## Bos taurus Rab-like protein 3 (RABL3)

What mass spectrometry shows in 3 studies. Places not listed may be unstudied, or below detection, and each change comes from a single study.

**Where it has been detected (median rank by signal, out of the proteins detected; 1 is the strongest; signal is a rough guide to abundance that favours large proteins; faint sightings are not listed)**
* soft palate epithelial cells (Bos taurus with Foot-and-mouth disease virus); no. 1200 of 2400 (1 study)
* myoblasts; no. 2600 of 4800 (1 study)

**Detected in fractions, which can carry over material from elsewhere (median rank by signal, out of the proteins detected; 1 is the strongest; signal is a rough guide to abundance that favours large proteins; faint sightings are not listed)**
* oviduct, decellularized extracellular matrix; no. 380 of 2500 (1 study)
* ovarian cortex, decellularized extracellular matrix; no. 460 of 1900 (1 study)
* endometrium, decellularized extracellular matrix; no. 540 of 1900 (1 study)

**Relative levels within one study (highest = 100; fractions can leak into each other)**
* oviduct decellularized extracellular matrix 100, ovarian cortex decellularized extracellular matrix 74, endometrium decellularized extracellular matrix 60, ovarian medulla decellularized extracellular matrix 28

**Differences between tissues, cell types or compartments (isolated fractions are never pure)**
* endometrium vs oviduct [Bos taurus decellularized extracellular matrix]: 1.6x lower (n=10)
* ovarian cortex vs ovarian medulla [Bos taurus decellularized extracellular matrix]: 2.7x higher (n=10)